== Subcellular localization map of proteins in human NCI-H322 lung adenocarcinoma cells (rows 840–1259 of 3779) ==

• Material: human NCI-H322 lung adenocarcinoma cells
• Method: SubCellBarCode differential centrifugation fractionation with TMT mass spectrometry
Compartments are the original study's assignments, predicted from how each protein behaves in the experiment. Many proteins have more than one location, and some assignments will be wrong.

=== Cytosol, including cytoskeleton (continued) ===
• PICALM – Phosphatidylinositol-binding clathrin assembly protein
• PICK1 – PRKCA-binding protein
• PIK3C2A – Phosphatidylinositol 4-phosphate 3-kinase C2 domain-containing subunit alpha
• PIP4K2A – Phosphatidylinositol 5-phosphate 4-kinase type-2 alpha
• PIP4K2B – Phosphatidylinositol 5-phosphate 4-kinase type-2 beta
• PJA1 – E3 ubiquitin-protein ligase Praja-1
• PKN2 – Serine/threonine-protein kinase N2
• PLCB1 – 1-phosphatidylinositol 4,5-bisphosphate phosphodiesterase beta-1
• PLCB3 – 1-phosphatidylinositol 4,5-bisphosphate phosphodiesterase beta-3
• PLEKHG2 – Pleckstrin homology domain-containing family G member 2
• PLEKHG4 – Puratrophin-1
• PLS1 – Plastin-1
• PNMA1 – Paraneoplastic antigen Ma1 — annotated in UniProt as nucleus and nucleolus
• POLE4 – DNA polymerase epsilon subunit 4 — annotated in UniProt as nucleus
• POLR2M – DNA-directed RNA polymerase II subunit GRINL1A, isoforms 4/5
• POMP – Proteasome maturation protein
• PPFIA1 – Liprin-alpha-1
• PPM1G – Protein phosphatase 1G
• PPP1CA – Serine/threonine-protein phosphatase PP1-alpha catalytic subunit
• PPP1CB – Serine/threonine-protein phosphatase PP1-beta catalytic subunit
• PPP1R12B – Protein phosphatase 1 regulatory subunit 12B
• PPP1R21 – Protein phosphatase 1 regulatory subunit 21 — annotated in UniProt as early endosome
• PPP1R37 – Protein phosphatase 1 regulatory subunit 37
• PPP2CB – Serine/threonine-protein phosphatase 2A catalytic subunit beta isoform
• PPP2R3A – Serine/threonine-protein phosphatase 2A regulatory subunit B'' subunit alpha
• PPP2R3C – Serine/threonine-protein phosphatase 2A regulatory subunit B'' subunit gamma
• PPP2R5C – Serine/threonine-protein phosphatase 2A 56 kDa regulatory subunit gamma isoform — annotated in UniProt as nucleus and chromosome
• PPP3CA – Protein phosphatase 3 catalytic subunit alpha
• PPP3CB – Serine/threonine-protein phosphatase 2B catalytic subunit beta isoform
• PPP3R1 – Calcineurin subunit B type 1
• PREPL – Prolyl endopeptidase-like
• PRKACB – cAMP-dependent protein kinase catalytic subunit beta
• PRKAR1A – cAMP-dependent protein kinase type I-alpha regulatory subunit — annotated in UniProt as cell membrane
• PRKAR1B – cAMP-dependent protein kinase type I-beta regulatory subunit — annotated in UniProt as cell membrane
• PRKCI – Protein kinase C iota type
• PRKD1 – Serine/threonine-protein kinase D1
• PRKD2 – Serine/threonine-protein kinase D2
• PRKD3 – Serine/threonine-protein kinase D3
• PRMT5 – Protein arginine N-methyltransferase 5
• PRR14L – Protein PRR14L
• PSMA1 – Proteasome subunit alpha type-1
• PSMA3 – Proteasome subunit alpha type-3
• PSMA4 – Proteasome subunit alpha type-4
• PSMA5 – Proteasome subunit alpha type-5
• PSMA6 – Proteasome subunit alpha type-6
• PSMA7 – Proteasome subunit alpha type-7
• PSMB1 – Proteasome subunit beta type-1
• PSMB2 – Proteasome subunit beta type-2
• PSMB3 – Proteasome subunit beta type-3
• PSMB4 – Proteasome subunit beta type-4
• PSMB5 – Proteasome subunit beta type-5
• PSMB6 – Proteasome subunit beta type-6
• PSMB7 – Proteasome subunit beta type-7
• PSMC1 – 26S proteasome regulatory subunit 4
• PSMC2 – 26S proteasome regulatory subunit 7
• PSMC3 – 26S proteasome regulatory subunit 6A
• PSMC3IP – Homologous-pairing protein 2 homolog — annotated in UniProt as nucleus
• PSMC4 – 26S proteasome regulatory subunit 6B
• PSMC5 – 26S proteasome regulatory subunit 8
• PSMC6 – 26S proteasome regulatory subunit 10B
• PSMD1 – 26S proteasome non-ATPase regulatory subunit 1
• PSMD11 – 26S proteasome non-ATPase regulatory subunit 11
• PSMD12 – 26S proteasome non-ATPase regulatory subunit 12
• PSMD13 – 26S proteasome non-ATPase regulatory subunit 13
• PSMD14 – 26S proteasome non-ATPase regulatory subunit 14
• PSMD2 – 26S proteasome non-ATPase regulatory subunit 2
• PSMD3 – 26S proteasome non-ATPase regulatory subunit 3
• PSMD4 – 26S proteasome non-ATPase regulatory subunit 4
• PSMD6 – 26S proteasome non-ATPase regulatory subunit 6
• PSMD7 – 26S proteasome non-ATPase regulatory subunit 7
• PSMD8 – 26S proteasome non-ATPase regulatory subunit 8
• PSME4 – Proteasome activator complex subunit 4
• PSMG2 – Proteasome assembly chaperone 2 — annotated in UniProt as nucleus
• PSMG3 – Proteasome assembly chaperone 3
• PSMG4 – Proteasome assembly chaperone 4
• PTEN – Phosphatidylinositol 3,4,5-trisphosphate 3-phosphatase and dual-specificity protein phosphatase PTEN
• PTP4A2 – Protein tyrosine phosphatase type IVA 2
• PTPDC1 – Protein tyrosine phosphatase domain-containing protein 1
• PTPN23 – Tyrosine-protein phosphatase non-receptor type 23
• PTPN9 – Tyrosine-protein phosphatase non-receptor type 9
• PTRHD1 – Putative peptidyl-tRNA hydrolase PTRHD1
• PUS7L – Pseudouridylate synthase PUS7L
• PXK – PX domain-containing protein kinase-like protein
• PYGB – Glycogen phosphorylase, brain form
• R3HCC1 – R3H and coiled-coil domain-containing protein 1
• RAB39B – Ras-related protein Rab-39B
• RABGAP1 – Rab GTPase-activating protein 1
• RAD1 – Cell cycle checkpoint protein RAD1 — annotated in UniProt as nucleus
• RAD23B – UV excision repair protein RAD23 homolog B
• RAD51 – DNA repair protein RAD51 homolog 1
• RAD51AP1 – RAD51-associated protein 1 — annotated in UniProt as chromosome and nucleus
• RAD51B – DNA repair protein RAD51 homolog 2 — annotated in UniProt as nucleus
• RAD51C – DNA repair protein RAD51 homolog 3
• RALGPS2 – Ras-specific guanine nucleotide-releasing factor RalGPS2
• RAN – GTP-binding nuclear protein Ran
• RANGAP1 – Ran GTPase-activating protein 1
• RANGRF – Ran guanine nucleotide release factor
• RAPGEF2 – Rap guanine nucleotide exchange factor 2
• RASA2 – Ras GTPase-activating protein 2
• RASAL2 – Ras GTPase-activating protein nGAP
• RASSF7 – Ras association domain-containing protein 7
• RB1 – Retinoblastoma-associated protein
• RB1CC1 – RB1-inducible coiled-coil protein 1
• RGP1 – RAB6A-GEF complex partner protein 2
• RICTOR – Rapamycin-insensitive companion of mTOR — annotated in UniProt as cell membrane and endoplasmic reticulum
• RIOK1 – Serine/threonine-protein kinase RIO1
• RIOK2 – Serine/threonine-protein kinase RIO2
• RIPK2 – Receptor-interacting serine/threonine-protein kinase 2
• RNF113A – E3 ubiquitin-protein ligase RNF113A — annotated in UniProt as nucleus
• RNF126 – E3 ubiquitin-protein ligase RNF126
• RNF187 – E3 ubiquitin-protein ligase RNF187
• RNF214 – RING finger protein 214
• RNF216 – E3 ubiquitin-protein ligase RNF216
• RNF34 – E3 ubiquitin-protein ligase RNF34
• RNF7 – RING-box protein 2
• RNGTT – mRNA-capping enzyme — annotated in UniProt as nucleus
• ROGDI – Protein rogdi homolog
• RPAP3 – RNA polymerase II-associated protein 3
• RPS6KA1 – Ribosomal protein S6 kinase alpha-1
• RPS6KB2 – Ribosomal protein S6 kinase beta-2
• RPS6KC1 – Ribosomal protein S6 kinase delta-1
• RTKN2 – Rhotekin-2
• RUFY3 – Protein RUFY3
• RUVBL1 – RuvB-like 1
• RUVBL2 – RuvB-like 2
• RWDD2A – RWD domain-containing protein 2A
• RXRA – Retinoic acid receptor RXR-alpha
• SAAL1 – Protein SAAL1 — annotated in UniProt as nucleus
• SAE1 – SUMO-activating enzyme subunit 1 — annotated in UniProt as nucleus
• SBDS – Ribosome maturation protein SBDS
• SBF2 – Myotubularin-related protein 13
• SCAND1 – SCAN domain-containing protein 1 — annotated in UniProt as nucleus
• SCLT1 – Sodium channel and clathrin linker 1
• SCLY – Selenocysteine lyase
• SCOC – Short coiled-coil protein
• SCYL1 – N-terminal kinase-like protein
• SDC3 – Syndecan-3 — annotated in UniProt as cell membrane
• SDCBP – Syntenin-1
• SDCCAG8 – Serologically defined colon cancer antigen 8
• SEC13 – Protein SEC13 homolog
• SEC23B – Protein transport protein Sec23B
• SEC23IP – SEC23-interacting protein
• SEC24A – Protein transport protein Sec24A
• SEC24D – Protein transport protein Sec24D
• SELENBP1 – Methanethiol oxidase
• SERF2 – Small EDRK-rich factor 2
• SERPINB9 – Serpin B9
• SERPINF1 – Pigment epithelium-derived factor — annotated in UniProt as secreted and melanosome
• SETD3 – Actin-histidine N-methyltransferase
• SETD6 – N-lysine methyltransferase SETD6 — annotated in UniProt as nucleus
• SGTA – Small glutamine-rich tetratricopeptide repeat-containing protein alpha
• SH3BP5L – SH3 domain-binding protein 5-like
• SH3PXD2A – SH3 and PX domain-containing protein 2A
• SHCBP1 – SHC SH2 domain-binding protein 1
• SHKBP1 – SH3KBP1-binding protein 1 — annotated in UniProt as lysosome
• SHROOM3 – Protein Shroom3
• SIK2 – Serine/threonine-protein kinase SIK2
• SIKE1 – Suppressor of IKBKE 1
• SLAIN2 – SLAIN motif-containing protein 2
• SMC1B – Structural maintenance of chromosomes protein 1B — annotated in UniProt as nucleus and chromosome
• SMC2 – Structural maintenance of chromosomes protein 2
• SMC4 – Structural maintenance of chromosomes protein 4
• SMCR8 – Guanine nucleotide exchange protein SMCR8
• SMYD4 – Protein-lysine N-methyltransferase SMYD4
• SNAP29 – Synaptosomal-associated protein 29
• SNRK – SNF-related serine/threonine-protein kinase — annotated in UniProt as nucleus
• SNX15 – Sorting nexin-15
• SNX17 – Sorting nexin-17
• SNX27 – Sorting nexin-27
• SNX3 – Sorting nexin-3
• SNX33 – Sorting nexin-33
• SNX8 – Sorting nexin-8 — annotated in UniProt as early endosome membrane
• SNX9 – Sorting nexin-9
• SPA17 – Sperm surface protein Sp17 — annotated in UniProt as membrane
• SPATA24 – Spermatogenesis-associated protein 24
• SPATA7 – Spermatogenesis-associated protein 7
• SPG11 – Spatacsin
• SPG21 – Maspardin
• SRGAP1 – SLIT-ROBO Rho GTPase-activating protein 1
• SRGAP2 – SLIT-ROBO Rho GTPase-activating protein 2
• SRGAP3 – SLIT-ROBO Rho GTPase-activating protein 3
• SRP19 – Signal recognition particle 19 kDa protein
• SRP54 – Signal recognition particle subunit SRP54
• SRP68 – Signal recognition particle subunit SRP68
• SRP72 – Signal recognition particle subunit SRP72
• SS18L1 – Calcium-responsive transactivator — annotated in UniProt as nucleus and chromosome
• STAM2 – Signal transducing adapter molecule 2
• STARD4 – StAR-related lipid transfer protein 4
• STARD7 – StAR-related lipid transfer protein 7, mitochondrial — annotated in UniProt as mitochondrion
• STIL – SCL-interrupting locus protein
• STIP1 – Stress-induced-phosphoprotein 1
• STK11 – Serine/threonine-protein kinase STK11
• STK38 – Serine/threonine-protein kinase 38
• STRIP1 – Striatin-interacting protein 1
• STRIP2 – Striatin-interacting protein 2
• STRN – Striatin
• STRN3 – Striatin-3
• STRN4 – Striatin-4
• STUB1 – E3 ubiquitin-protein ligase CHIP
• STXBP2 – Syntaxin-binding protein 2
• SURF2 – Surfeit locus protein 2
• SYAP1 – Synapse-associated protein 1
• SYNJ1 – Synaptojanin-1
• SYNRG – Synergin gamma
• TAB3 – TGF-beta-activated kinase 1 and MAP3K7-binding protein 3
• TACC3 – Transforming acidic coiled-coil-containing protein 3
• TAF9 – Transcription initiation factor TFIID subunit 9 — annotated in UniProt as nucleus
• TANC1 – Protein TANC1 — annotated in UniProt as postsynaptic density
• TANC2 – Protein TANC2 — annotated in UniProt as cell projection and dendritic spine
• TANGO6 – Transport and Golgi organization protein 6 homolog — annotated in UniProt as membrane
• TAOK1 – Serine/threonine-protein kinase TAO1
• TAOK3 – Serine/threonine-protein kinase TAO3
• TARBP1 – tRNA (guanosine(18)-2'-O)-methyltransferase TARBP1
• TAX1BP1 – Tax1-binding protein 1
• TBC1D13 – TBC1 domain family member 13
• TBC1D24 – TBC1 domain family member 24
• TBCK – TBC domain-containing protein kinase-like protein
• TBKBP1 – TANK-binding kinase 1-binding protein 1
• TBPL1 – TATA box-binding protein-like 1
• TCEAL8 – Transcription elongation factor A protein-like 8 — annotated in UniProt as nucleus
• TCP1 – T-complex protein 1 subunit alpha
• TCP11L2 – T-complex protein 11-like protein 2
• TDG – G/T mismatch-specific thymine DNA glycosylase — annotated in UniProt as nucleus
• TECPR2 – Tectonin beta-propeller repeat-containing protein 2
• TFCP2 – Alpha-globin transcription factor CP2 — annotated in UniProt as nucleus
• TFEB – Transcription factor EB
• TGFBRAP1 – Transforming growth factor-beta receptor-associated protein 1
• TGS1 – Trimethylguanosine synthase
• THG1L – Probable tRNA(His) guanylyltransferase
• THTPA – Thiamine-triphosphatase
• THUMPD1 – THUMP domain-containing protein 1
• TICAM1 – TIR domain-containing adapter molecule 1
• TJP1 – Tight junction protein 1 — annotated in UniProt as cell membrane and cell junction
• TJP2 – Tight junction protein 2 — annotated in UniProt as cell junction and adherens junction
• TLN2 – Talin-2
• TMCO6 – Transmembrane and coiled-coil domain-containing protein 6 — annotated in UniProt as membrane
• TMOD1 – Tropomodulin-1
• TMOD2 – Tropomodulin-2
• TNFAIP1 – BTB/POZ domain-containing adapter for CUL3-mediated RhoA degradation protein 2
• TNFAIP8 – Tumor necrosis factor alpha-induced protein 8
• TNIK – TRAF2 and NCK-interacting protein kinase
• TNPO1 – Transportin-1
• TNPO2 – Transportin-2
• TNPO3 – Transportin-3
• TOM1L2 – TOM1-like protein 2
• TOP1MT – DNA topoisomerase I, mitochondrial — annotated in UniProt as mitochondrion
• TP53BP2 – Apoptosis-stimulating of p53 protein 2
• TPD52 – Tumor protein D52
• TPD52L1 – Tumor protein D53
• TPD52L2 – Tumor protein D54
• TPGS2 – Tubulin polyglutamylase complex subunit 2
• TPM3 – Tropomyosin alpha-3 chain
• TPM4 – Tropomyosin alpha-4 chain
• TRAF7 – E3 ubiquitin-protein ligase TRAF7
• TRAPPC1 – Trafficking protein particle complex subunit 1 — annotated in UniProt as Golgi and endoplasmic reticulum
• TRAPPC4 – Trafficking protein particle complex subunit 4 — annotated in UniProt as postsynaptic cell membrane and Golgi
• TRAPPC6B – Trafficking protein particle complex subunit 6B — annotated in UniProt as Golgi and endoplasmic reticulum
• TRAPPC9 – Trafficking protein particle complex subunit 9
• TRIM23 – E3 ubiquitin-protein ligase TRIM23
• TRIM25 – E3 ubiquitin/ISG15 ligase TRIM25
• TRIM44 – Tripartite motif-containing protein 44
• TRIM68 – E3 ubiquitin-protein ligase TRIM68
• TRIO – Triple functional domain protein
• TRIT1 – tRNA dimethylallyltransferase
• TRMT12 – tRNA wybutosine-synthesizing protein 2 homolog
• TRMT44 – Probable tRNA (uracil-O(2)-)-methyltransferase
• TRMT5 – tRNA (guanine(37)-N(1))-methyltransferase
• TRNT1 – CCA tRNA nucleotidyltransferase 1, mitochondrial
• TROAP – Tastin
• TRUB1 – Pseudouridylate synthase TRUB1
• TSC2 – Tuberin
• TSEN34 – tRNA-splicing endonuclease subunit Sen34 — annotated in UniProt as nucleus and nucleolus
• TSG101 – Tumor susceptibility gene 101 protein
• TSN – Translin
• TSNAX – Translin-associated protein X
• TTC12 – Tetratricopeptide repeat protein 12
• TTC21B – Tetratricopeptide repeat protein 21B
• TTC8 – Tetratricopeptide repeat protein 8
• TTC9C – Tetratricopeptide repeat protein 9C
• TTI1 – TELO2-interacting protein 1 homolog
• TTI2 – TELO2-interacting protein 2
• TTLL12 – Tubulin--tyrosine ligase-like protein 12
• TTLL4 – Tubulin monoglutamylase TTLL4
• TTPAL – Alpha-tocopherol transfer protein-like
• TUBE1 – Tubulin epsilon chain
• TUBG1 – Tubulin gamma-1 chain
• TUBGCP3 – Gamma-tubulin complex component 3
• TUBGCP4 – Gamma-tubulin complex component 4
• TUBGCP5 – Gamma-tubulin complex component 5
• TUBGCP6 – Gamma-tubulin complex component 6
• TXLNA – Alpha-taxilin
• TXNDC9 – Thioredoxin domain-containing protein 9
• TYW3 – tRNA wybutosine-synthesizing protein 3 homolog
• UBA1 – Ubiquitin-like modifier-activating enzyme 1
• UBA2 – SUMO-activating enzyme subunit 2
• UBA3 – NEDD8-activating enzyme E1 catalytic subunit
• UBAP2 – Ubiquitin-associated protein 2
• UBAP2L – Ubiquitin-associated protein 2-like
• UBE2I – SUMO-conjugating enzyme UBC9
• UBE3C – Ubiquitin-protein ligase E3C
• UBL7 – Ubiquitin-like protein 7
• UBQLN2 – Ubiquilin-2
• UBR1 – E3 ubiquitin-protein ligase UBR1
• UBR2 – E3 ubiquitin-protein ligase UBR2 — annotated in UniProt as nucleus and chromosome
• UBR3 – E3 ubiquitin-protein ligase UBR3 — annotated in UniProt as membrane
• UBR4 – E3 ubiquitin-protein ligase UBR4
• UBR7 – Putative E3 ubiquitin-protein ligase UBR7
• UBXN1 – UBX domain-containing protein 1
• UBXN6 – UBX domain-containing protein 6
• UCHL5 – Ubiquitin carboxyl-terminal hydrolase isozyme L5
• UCK1 – Uridine-cytidine kinase 1
• UCK2 – Uridine-cytidine kinase 2
• UGDH – UDP-glucose 6-dehydrogenase
• UNC45A – Protein unc-45 homolog A
• UNKL – Putative E3 ubiquitin-protein ligase UNKL
• USP15 – Ubiquitin carboxyl-terminal hydrolase 15
• USP19 – Ubiquitin carboxyl-terminal hydrolase 19 — annotated in UniProt as endoplasmic reticulum
• USP32 – Ubiquitin carboxyl-terminal hydrolase 32 — annotated in UniProt as Golgi
• USP38 – Ubiquitin carboxyl-terminal hydrolase 38
• USP40 – Ubiquitin carboxyl-terminal hydrolase 40
• USP5 – Ubiquitin carboxyl-terminal hydrolase 5
• USP9X – Ubiquitin carboxyl-terminal hydrolase 9X
• USPL1 – SUMO-specific isopeptidase USPL1 — annotated in UniProt as nucleus and cajal body
• UVRAG – UV radiation resistance-associated gene protein
• VAV3 – Guanine nucleotide exchange factor VAV3
• VBP1 – Prefoldin subunit 3
• VPS11 – Vacuolar protein sorting-associated protein 11 homolog
• VPS16 – Vacuolar protein sorting-associated protein 16 homolog
• VPS18 – Vacuolar protein sorting-associated protein 18 homolog
• VPS28 – Vacuolar protein sorting-associated protein 28 homolog — annotated in UniProt as cell membrane and late endosome membrane
• VPS33A – Vacuolar protein sorting-associated protein 33A
• VPS39 – Vam6/Vps39-like protein
• VPS8 – Vacuolar protein sorting-associated protein 8 homolog — annotated in UniProt as early endosome
• WASF1 – Actin-binding protein WASF1
• WDFY3 – WD repeat and FYVE domain-containing protein 3
• WDR13 – WD repeat-containing protein 13 — annotated in UniProt as nucleus
• WDR19 – WD repeat-containing protein 19
• WDR41 – WD repeat-containing protein 41
• WDR44 – WD repeat-containing protein 44
• WDR45B – WD repeat domain phosphoinositide-interacting protein 3 — annotated in UniProt as preautophagosomal structure and lysosome
• WDR47 – WD repeat-containing protein 47
• WDR6 – tRNA (34-2'-O)-methyltransferase regulator WDR6
• WDR7 – WD repeat-containing protein 7
• WDR70 – WD repeat-containing protein 70
• WDR77 – Methylosome protein WDR77
• WDR81 – WD repeat-containing protein 81
• WDR91 – WD repeat-containing protein 91 — annotated in UniProt as early endosome membrane and late endosome membrane
• WRAP73 – WD repeat-containing protein WRAP73
• XPA – DNA repair protein complementing XP-A cells — annotated in UniProt as nucleus
• XPO1 – Exportin-1
• XPO5 – Exportin-5
• XPO6 – Exportin-6
• XPOT – Exportin-T
• XRCC3 – DNA repair protein XRCC3
• YAP1 – Transcriptional coactivator YAP1
• YTHDF3 – YTH domain-containing family protein 3
• YWHAB – 14-3-3 protein beta/alpha
• YWHAE – 14-3-3 protein epsilon
• YWHAG – 14-3-3 protein gamma
• ZBTB3 – Zinc finger and BTB domain-containing protein 3 — annotated in UniProt as nucleus
• ZC3H6 – Zinc finger CCCH domain-containing protein 6
• ZER1 – Protein zer-1 homolog
• ZFAND2B – AN1-type zinc finger protein 2B — annotated in UniProt as endoplasmic reticulum
• ZFAND6 – AN1-type zinc finger protein 6
• ZFP36L2 – mRNA decay activator protein ZFP36L2
• ZFYVE16 – Zinc finger FYVE domain-containing protein 16
• ZMIZ1 – Zinc finger MIZ domain-containing protein 1
• ZNF511 – Zinc finger protein 511 — annotated in UniProt as nucleus
• ZNFX1 – NFX1-type zinc finger-containing protein 1
• ZSWIM8 – Zinc finger SWIM domain-containing protein 8
• ZZEF1 – Zinc finger ZZ-type and EF-hand domain-containing protein 1

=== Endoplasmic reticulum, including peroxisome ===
• ABHD12 – Lysophosphatidylserine lipase ABHD12
• ABHD6 – Monoacylglycerol lipase ABHD6 — annotated in UniProt as late endosome membrane and lysosome
• ACSL3 – Fatty acid CoA ligase Acsl3
• ADAM15 – Disintegrin and metalloproteinase domain-containing protein 15 — annotated in UniProt as endomembrane system and cell junction
• ADAM9 – Disintegrin and metalloproteinase domain-containing protein 9 — annotated in UniProt as cell membrane and secreted
• ADPGK – ADP-dependent glucokinase — annotated in UniProt as secreted
• AGPAT2 – 1-acyl-sn-glycerol-3-phosphate acyltransferase beta
• AGPAT3 – 1-acyl-sn-glycerol-3-phosphate acyltransferase gamma
• AGPAT4 – 1-acyl-sn-glycerol-3-phosphate acyltransferase delta
• ALDH3A2 – Aldehyde dehydrogenase family 3 member A2
• ALG1 – Chitobiosyldiphosphodolichol beta-mannosyltransferase
• ALG11 – GDP-Man:Man(3)GlcNAc(2)-PP-Dol alpha-1,2-mannosyltransferase
• ALG2 – Alpha-1,3/1,6-mannosyltransferase ALG2
• ALG3 – Dol-P-Man:Man(5)GlcNAc(2)-PP-Dol alpha-1,3-mannosyltransferase
• ALG5 – Dolichyl-phosphate beta-glucosyltransferase
• ALG6 – Dolichyl pyrophosphate Man9GlcNAc2 alpha-1,3-glucosyltransferase
• ANO10 – Anoctamin-10 — annotated in UniProt as cell membrane
• ANO6 – Anoctamin-6 — annotated in UniProt as cell membrane
• APH1A – Gamma-secretase subunit APH-1A
• APMAP – Adipocyte plasma membrane-associated protein
• ARL13B – ADP-ribosylation factor-like protein 13B — annotated in UniProt as cell projection and cilium membrane
• ARL6IP5 – PRA1 family protein 3
• ARLN – Sarcoplasmic/endoplasmic reticulum calcium ATPase regulator ARLN
• ARV1 – Protein ARV1
• ASPH – Aspartyl/asparaginyl beta-hydroxylase
• ATP11A – Phospholipid-transporting ATPase IH
• ATP11C – Phospholipid-transporting ATPase IG
• ATP13A1 – Endoplasmic reticulum transmembrane helix translocase
• ATP13A3 – Polyamine-transporting ATPase 13A3 — annotated in UniProt as recycling endosome membrane and early endosome membrane
• ATP2A2 – Sarcoplasmic/endoplasmic reticulum calcium ATPase 2
• ATP6AP1 – V-type proton ATPase subunit S1
• ATP7A – Copper-transporting ATPase 1
• BCAP29 – B-cell receptor-associated protein 29
• BCAP31 – B-cell receptor-associated protein 31
• BMPR1A – Bone morphogenetic protein receptor type-1A — annotated in UniProt as cell membrane and cell surface
• BNIP1 – Vesicle transport protein SEC20
• BRI3BP – BRI3-binding protein — annotated in UniProt as mitochondrion
• C18orf32 – UPF0729 protein C18orf32
• C6orf89 – Bombesin receptor-activated protein C6orf89 — annotated in UniProt as Golgi and midbody
• CACNA2D1 – Voltage-dependent calcium channel subunit alpha-2/delta-1
• CAMLG – Guided entry of tail-anchored proteins factor CAMLG
• CANX – Calnexin
• CAV1 – Caveolin-1 — annotated in UniProt as Golgi and cell membrane
• CCDC167 – Coiled-coil domain-containing protein 167
• CCDC47 – PAT complex subunit CCDC47
• CDC42SE2 – CDC42 small effector protein 2 — annotated in UniProt as cytoplasm and cytoskeleton
• CDIPT – CDP-diacylglycerol--inositol 3-phosphatidyltransferase
• CDK5RAP3 – CDK5 regulatory subunit-associated protein 3
• CDS1 – Phosphatidate cytidylyltransferase 1